**Complex I-B14.7 (ND-B14.7), Drosophila melanogaster**

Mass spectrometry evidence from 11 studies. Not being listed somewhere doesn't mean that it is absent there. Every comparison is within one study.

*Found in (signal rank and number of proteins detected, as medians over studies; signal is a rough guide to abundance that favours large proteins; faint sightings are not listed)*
- flight muscle — no. 350 of 2200 (1 study)
- prepupa — no. 990 of 6900 (1 study)
- head — no. 1100 of 5300 (3 studies, 380 to 1400)
- midgut — no. 1100 of 2400 (1 study)
- testis — no. 1900 of 5700 (1 study)

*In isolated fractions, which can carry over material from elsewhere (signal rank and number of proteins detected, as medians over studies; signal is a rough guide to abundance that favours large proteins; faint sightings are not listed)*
- L2-4 cells, final pellet — no. 690 of 3300 (1 study)
- L2-4 cells, membranes — no. 1100 of 3900 (1 study)

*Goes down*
- fat body of third instar Drosophila melanogaster larvae | POLγ exonuclease-deficient mtDNA mutator vs tamas wild-type control | 2.6-fold (n=4)
- indirect flight muscles of adult Drosophila melanogaster | salm knockdown vs wild type | 4.1-fold (n=2)
- whole third instar Drosophila melanogaster larvae | POLγ exonuclease-deficient mtDNA mutator vs tamas wild-type control | 2.5-fold (n=4)
- midguts of w1118 Drosophila melanogaster animals | 0 h RPF vs -4 h RPF | 1.5-fold (n=4)
- Drosophila melanogaster prepupae | Lsp2 knockdown vs control | 1.6-fold (n=6)

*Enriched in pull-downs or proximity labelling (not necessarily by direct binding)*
- NeutrAvidin pull-downs of biotinylated proteins from fat body of Drosophila melanogaster larvae 6 h after wing imaginal disc ablation | Golgi Mgat2-TurboID vs cytosolic V5-TurboID labeling | 2.1-fold (n=3)

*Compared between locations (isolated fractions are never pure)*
- Drosophila melanogaster | jump muscle vs flight muscle | 16-fold lower (n=2)